Caenorhabditis elegans CELE_F08F3.4 – L-threonine 3-dehydrogenase, mitochondrial

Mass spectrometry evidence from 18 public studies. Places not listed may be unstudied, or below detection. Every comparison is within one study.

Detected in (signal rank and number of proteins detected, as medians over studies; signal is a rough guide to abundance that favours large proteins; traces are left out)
  larva: rank 890 of 3300 (1 study)
  whole body: rank 1200 of 5100 (5 studies, 880 to 3200)
  adult worm: rank 960 of 2100 (1 study)
  whole animal: rank 1600 of 5000 (3 studies, 1500 to 1700)
  young adult: rank 2100 of 5400 (1 study)
  whole organism: rank 2100 of 4500 (3 studies, 1900 to 2200)

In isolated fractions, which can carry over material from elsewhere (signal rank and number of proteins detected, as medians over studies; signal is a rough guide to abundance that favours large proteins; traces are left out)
  whole animal, insoluble fraction: rank 1100 of 3900 (1 study)

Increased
  whole daf-2(e1370) mutant Caenorhabditis elegans larvae | L3 larvae (exiting dauer) vs dauer larvae | quantified only in L3 larva (n=3)
  young adult Caenorhabditis elegans worms | vhl-1(ok161) mutant vs wild type | 11x (n=3)

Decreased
  single whole adult Caenorhabditis elegans worms | adult day 10 vs adult day 1 | quantified only in Day 1 (n=10)
  single whole adult Caenorhabditis elegans worms | adult day 5 vs adult day 1 | quantified only in Day 1 (n=11)
  whole L1 larvae of Caenorhabditis elegans (wild type N2) | UV-B (60 mJ/cm2, 6 h) vs mock treatment | 5.7x (n=5)
  whole L1 larvae of Caenorhabditis elegans lin-52(n771) mutants | UV-B (60 mJ/cm2, 6 h) vs mock treatment | 4.6x (n=5)
  insoluble protein aggregates from Caenorhabditis elegans | day 6 vs day 0, wild type | 6.7x (n=3)
  whole Caenorhabditis elegans worms | ufd-3 mutant vs wild type | 2.4x (n=3)
  whole adult Caenorhabditis elegans worms fed E. coli HT115 | ncl-1 RNAi vs control RNAi at adult day 2 | 2.4x (n=5)
  whole adult Caenorhabditis elegans worms fed E. coli HT115 | ncl-1 RNAi vs control RNAi at adult day 6 | 1.8x (n=5)
  whole adult Caenorhabditis elegans worms fed E. coli HT115 | adult day 12 vs adult day 2, both control RNAi | 8.7x (n=5)
  whole wild-type Caenorhabditis elegans worms grown on E. coli | metformin (100 mM) vs untreated, in wild-type worms | 3.7x (n=3)
  1-day-old adult Caenorhabditis elegans wild-type worms | cisplatin (300 ug/ml, 6 h) vs untreated | 1.3x (n=4)
  1-day-old adult Caenorhabditis elegans sek-1 mutant worms | cisplatin (300 ug/ml, 6 h) vs untreated, in sek-1 mutants | 1.3x (n=4)

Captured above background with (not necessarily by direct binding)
  anti-GFP immunoprecipitates from Caenorhabditis elegans animals | ENDU-2::EGFP pull-down vs control pull-down | quantified only in ENDU-2 IP (n=2)